Plasmodium falciparum PF3D7_0405600 (TMEM33 domain-containing protein, putative)

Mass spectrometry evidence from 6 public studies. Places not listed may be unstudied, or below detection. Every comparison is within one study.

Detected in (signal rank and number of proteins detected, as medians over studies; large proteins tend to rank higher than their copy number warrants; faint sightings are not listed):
  gametocytes	#440 of 4300 (1 study)
  stage V gametocytes	#700 of 2300 (1 study)
  asexual blood stage (Plasmodium falciparum with Homo sapiens)	#1200 of 5900 (1 study)
  cultured cells	#1000 of 3800 (2 studies, 570 to 1400)
  cultured cells (Plasmodium falciparum with Homo sapiens)	#1600 of 2500 (1 study)

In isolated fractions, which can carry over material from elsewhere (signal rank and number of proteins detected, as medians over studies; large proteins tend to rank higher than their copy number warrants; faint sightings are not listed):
  gametocytes, 35-45% sucrose fraction	#260 of 1700 (1 study)
  gametocytes, 45-60% sucrose fraction	#340 of 1700 (1 study)
  gametocytes, 25-35% sucrose fraction	#430 of 1600 (1 study)